Klhl20 – Kelch-like protein 20, Mus musculus [Q8VCK5]

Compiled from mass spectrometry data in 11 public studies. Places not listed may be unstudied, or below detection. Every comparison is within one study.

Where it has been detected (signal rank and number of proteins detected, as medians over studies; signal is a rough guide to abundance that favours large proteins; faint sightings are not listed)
  IMG microglial cells; rank 3300 of 8300 (1 study)
  MIN6 cells; rank 3300 of 8300 (1 study)
  Hepa 1-6 cells; rank 3500 of 7800 (1 study)
  embryonic fibroblasts; rank 4100 of 7100 (2 studies, 3500 to 4800)
  cortical neurons; rank 4800 of 6900 (1 study)
  pancreas; rank 5100 of 7900 (1 study)
  CD8+ T cells; rank 5400 of 7700 (1 study)
  primary neurons; rank 6200 of 9200 (1 study)

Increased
  primary CD4+ T cells from mice transduced with an empty vector; CD3/CD28 activation for 48 h vs non-stimulated, empty vector: 2× (n=4)

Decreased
  mouse embryonic fibroblasts with wild-type eIF2α (S/S); 200 nM halofuginone (5 h) vs untreated, in eIF2α S/S cells: 1.3× (n=2)
  mouse embryonic fibroblasts with non-phosphorylatable eIF2α (S51A, A/A); 200 nM halofuginone (5 h) vs untreated, in eIF2α A/A cells: 1.3× (n=2)

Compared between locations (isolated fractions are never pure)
  Mus musculus; GFP-positive interneurons vs GFP-negative cells, both sham: 2.7× higher (n=6)